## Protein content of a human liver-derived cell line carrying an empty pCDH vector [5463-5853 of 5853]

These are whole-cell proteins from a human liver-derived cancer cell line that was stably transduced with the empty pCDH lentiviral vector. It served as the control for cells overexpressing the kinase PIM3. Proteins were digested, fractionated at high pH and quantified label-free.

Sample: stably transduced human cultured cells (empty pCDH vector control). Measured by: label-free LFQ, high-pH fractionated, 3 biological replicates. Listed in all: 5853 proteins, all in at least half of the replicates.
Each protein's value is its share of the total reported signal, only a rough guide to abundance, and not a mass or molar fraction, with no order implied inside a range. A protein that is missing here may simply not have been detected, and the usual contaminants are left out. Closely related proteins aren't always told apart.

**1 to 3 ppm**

ABL2
ABRAXAS1
ACOT8
AGAP3
AHCYL2
AIRIM
AKAP11
AKAP5
ALAS1
ALKBH7
ALS2
AMACR
AMMECR1L
ANAPC15
ANKRD40
ANXA9
AREG
ARHGAP19
ARHGAP27
ARHGEF35
ARHGEF40
ARMC9
ARRDC1
ATF7
ATG13
ATP11A
ATXN1L
AZI2
BAP1
BAZ2B
BEND3
BMP2K
BTBD8
C14orf119
C1orf198
C1orf50
C2CD2
C5orf24
CASKIN2
CCDC117
CCDC138
CCDC18
CCDC186
CCDC85C
CCDC90B
CDAN1
CDC42SE1
CDC7
CDCA8
CDKN1B
CEBPD
CEMIP
CENPS
CENPT
CEP20
CEP350
CERS1
CERS6
CHD7
CHML
CIAO2A
CLCN3
CLTCL1
CLYBL
CNNM2
CNOT6
CPM
CREBBP
CRIPT
CRYM
CSNK1G2
CYP1A1
CYTH2/CYTH3
DCAF16
DDX59
DENND6A
DGKA
DHRS11
DHRS4/DHRS4L1
DHX33
DNAJC25
DSC2
DTNB/DTNA
DYNC2I1
DYNC2I2
E2F5
EBAG9
EIF2AK3
ELF3
EML2
EMSY
EOGT
ERCC5
EVI5L
EZH1
FAM117B
FAM221A
FAM76B
FAT1
FCGRT
FHL2
FMC1
GATAD1
GINM1
GLCCI1
GPC6
GRK2/GRK3
GTPBP2
GTPBP3
GUCY2C
H2AC6/H2AC25/H2AC4
HAUS3
HELZ2
HENMT1
HERPUD1
HLCS
HOMER3
HSD3B7
IFRD1
IFT140
IFT56
IMPDH1
INIP
INO80C
INTS10
IP6K1
IRS1
ITFG1
ITGB1BP1
KAT6A
KATNAL1
KBTBD2
KCTD10
KCTD20
KHNYN
KLHL11
KMT2B
KMT2D
LARP1B
LDHD
LENG1
LGR4
LIN9
LRRC41
LYSMD3
LZTS2
MADD
MAGED1
MAN2B2
MAP2K7
MAP4K2
MAPDA
MAPK12
MAPKAPK2
MAX
MBLAC2
MBNL2
MCEE
MCM10
MED14
METAP1D
METTL21A
METTL26
MFSD8
MGAT1
MGAT4A
MICAL3
MICALL2
MKNK1
MLX
MMADHC
MRPS18A
MSRB2
MTFR1
MTRF1L
MUS81
MVB12B
MYO15B
N4BP1
NAT1
NBR1
NCKIPSD
NEDD9
NEK4
NEPRO
NIBAN1
NIPSNAP3A
NPAT
NR2F6
NSMCE4A
OBI1
OBSL1
OCC1
OSMR
OXNAD1
PALM
PALM2AKAP2
PARG
PBX1
PDCL
PEF1
PFKFB2
PFKFB3
PHKA1
PIGA
PIK3R2
PLXNC1
POLR3K
POMT1
PPFIBP2
PPM1H
PPP1R12C
PRKAB2
PRKAR1B
PRMT6
PSEN1
PYROXD1
RABL3
RADX
RAPGEF6
RASSF7
RBIS
RBL1
RBM41
REL
RERE
RFXANK
RGS10
RHBDD1
RILPL1
RNF149
RSBN1L
RWDD4
S100A14
SARAF
SATB2
SELENON
SENP1
SEPTIN5
SERF2
SEZ6L2
SFMBT1
SFXN4
SGTB
SH2B1
SH3BP5L
SH3D19
SHPRH
SIK3
SLC25A29
SLC25A35
SLC26A6
SLC43A1
SMG7
SMTN
SNX30
SP2
SPATA33
SPDL1
SPIN1/SPIN3
SPIN2B/SPIN2A
SPTBN2
SRFBP1
SRRD
TANC1
TATDN3
TBC1D10A
TCP11L1
TDRD3
TEFM
TGFBI
TIPIN
TJP3
TLE1/TLE4
TMC7
TMCO4
TMEM168
TMEM237
TMEM35B
TMEM68
TNFAIP8
TNFRSF10B
TNIP1
TOR3A
TPRN
TRADD
TRAPPC12
TRIM15
TRIM65
TSC1
TSPAN15
TSPYL4
TSR3
TTC17
TTC21B
TTC33
TTF1
UBAC1
UBN1
UGT1A1
UNC119
UPF3A
UQCC4
VGLL4
VPS37C
VTI1A
VWA1
WDR20
WDR45
WDR76
WDSUB1
WRAP73
WWP2
YOD1
ZBTB2
ZBTB21
ZDHHC14
ZDHHC6
ZKSCAN1
ZMIZ2
ZNF131
ZNF217
ZNF24
ZNF280C
ZNF384/ZNF362
ZNF579
ZNF670
ZNF689

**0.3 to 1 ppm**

AMD1
ASAP1
CAPN15
CCDC8
CCNT2
CDR2
CLEC16A
CRACD
DNMT3A
E4F1
FBXL15
FBXO11
GPSM2
HJURP
IL6ST
ING2
ING5
IRS2
KCTD3
KIAA1143
KYAT1
LRG1
LTBP3
MAN2A2
MED6
MGAT4B
MKRN4P
NRIP1
PARP14
PDE3B
PDZD8
PEX2
PLEKHA3
PPP1R35
PRAF2
RSAD1
RUSC1
SAMD4A
SIN3B
SLC15A4
SLC35A1
SLX4
SMAD1
TARS3
TCTN3
TDRP
TEX2
TLNRD1
TM7SF3
TMEM59
TNRC6A
TOB2
TRAF6
TTYH3
WDFY2
YBX2
ZCCHC2

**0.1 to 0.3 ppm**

ARB2A
MT-CO3
STYX
TEDC2
UQCC6
USP40